Ccne1, G1/S-specific cyclin-E1 in Mus musculus [Q61457]

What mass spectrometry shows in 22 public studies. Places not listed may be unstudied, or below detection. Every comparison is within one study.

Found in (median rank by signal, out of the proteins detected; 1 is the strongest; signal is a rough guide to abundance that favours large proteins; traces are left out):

- MIN6 cells | #1300 of 8300 (1 study)
- CGR8 cells | #1800 of 6000 (1 study)
- IMG microglial cells | #2400 of 8100 (1 study)
- embryonic stem cells | #3900 of 6600 (2 studies, 3500 to 4300)
- CD8+ T cells | #4500 of 7300 (2 studies, 4200 to 4900)
- B16-F10 cells | #5000 of 7400 (1 study)
- embryonic fibroblasts | #5300 of 7800 (2 studies, 4400 to 6100)
- Hepa 1-6 cells | #5300 of 7800 (1 study)

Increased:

- LPS and IL-4 (24 h) vs naive — CD19+ B cells sorted from lymph nodes of adult C57BL/6 mice — quantified only in LPS + IL-4 (n=3)
- CD3/CD28 activation for 24 h vs non-stimulated, empty vector — primary CD4+ T cells from mice transduced with an empty vector — 1.6x (n=4)
- CD3/CD28 activation for 48 h vs non-stimulated, empty vector — primary CD4+ T cells from mice transduced with an empty vector — 2x (n=4)
- day 3 vs day 0 of reprogramming, CYLD-deficient — mouse embryonic fibroblasts and early iPSC colonies during reprogramming with Yamanaka factors — 2x (n=3)
- 24 h of epiblast-like cell induction vs untreated — mouse embryonic stem cells (E14TG2a) differentiated towards epiblast-like cells — 2.2x (n=4)
- 2iL to serum/LIF for 1 day vs 2iL — mouse E14Tg2a embryonic stem cells — 2.3x (n=3)
- CpG vs mock — MutuDC dendritic cell line from mouse — quantified only in CpG (n=3)
- bafilomycin A1 vs mock — MutuDC dendritic cell line from mouse — quantified only in BafA1 (n=3)
- pathogenic Th2 (TSLP + anti-GITR) vs classical Th2 polarisation, in HDAC1 knockout cells — in vitro polarised CD4+ T cells from spleen and lymph nodes of mice — 1.4x (n=4)

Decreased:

- Myc knockout vs control — splenic follicular B cells from mice, sorted and activated in culture with anti-IgM and IL-4 for 24 h — 1.8x (n=3)
- rapamycin vs no rapamycin, both with anti-IgM + anti-CD40 + IL-4 — primary B cells from mouse lymph nodes, activated in culture — 4.9x (n=3)
- G2 and M phase vs late G1 phase — activated OT-1 CD8 T cells expanded in culture from mouse lymph nodes, fixed and sorted by cell cycle phase — 1.6x (n=3)
- 200 nM halofuginone (5 h) vs untreated, in eIF2α A/A cells — mouse embryonic fibroblasts with non-phosphorylatable eIF2α (S51A, A/A) — 1.4x (n=2)

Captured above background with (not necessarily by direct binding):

- APEX2-CDK3 proximity labeling vs control AAV — biotin-phenol proximity-labeled streptavidin pull-downs from AAV-infected primary mouse cortical neurons — quantified only in APEX2-CDK3 (n=3)

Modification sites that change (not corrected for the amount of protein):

- S379 phosphorylation (Q61457): dexamethasone vs untreated, both insulin-stimulated — mouse 3T3-L1 adipocytes differentiated in culture — 3.5x lower (n=4)
- S379 phosphorylation (Q61457): TNF vs untreated, both insulin-stimulated — mouse 3T3-L1 adipocytes differentiated in culture — 2.5x lower (n=4)
- S385 phosphorylation (Q61457): chronic insulin vs untreated, both insulin-stimulated — mouse 3T3-L1 adipocytes differentiated in culture — 2.6x lower (n=4)
- S385 phosphorylation (Q61457): dexamethasone vs untreated, both insulin-stimulated — mouse 3T3-L1 adipocytes differentiated in culture — 2.6x lower (n=4)
- S385 phosphorylation (Q61457): cisplatin (5 µM, 4 h) vs untreated — mouse embryonic stem cells grown in SILAC medium — 1.8x higher (n=6)
- S385 phosphorylation (Q61457): etoposide (0.5 µM, 4 h) vs untreated — mouse embryonic stem cells grown in SILAC medium — 3.2x higher (n=2)
- S385 phosphorylation (Q61457): day 3 vs day 1 after plating, wild-type Erk1 — mouse NIH3T3 cell clones stably expressing human Erk1 — 3.5x higher (n=3)
- T393 phosphorylation (Q61457): insulin (100 nM, 10 min) vs no insulin, in control cells — mouse 3T3-L1 adipocytes differentiated in culture — 1.9x higher (n=6)
- T393 phosphorylation (Q61457): insulin (100 nM, 10 min) vs no insulin, in MPQ-treated cells — mouse 3T3-L1 adipocytes differentiated in culture — 3.3x higher (n=4)
- T393 phosphorylation (Q61457): chronic insulin vs untreated, both insulin-stimulated — mouse 3T3-L1 adipocytes differentiated in culture — 4.9x lower (n=4)
- T393 phosphorylation (Q61457): dexamethasone vs untreated, both insulin-stimulated — mouse 3T3-L1 adipocytes differentiated in culture — 3x lower (n=4)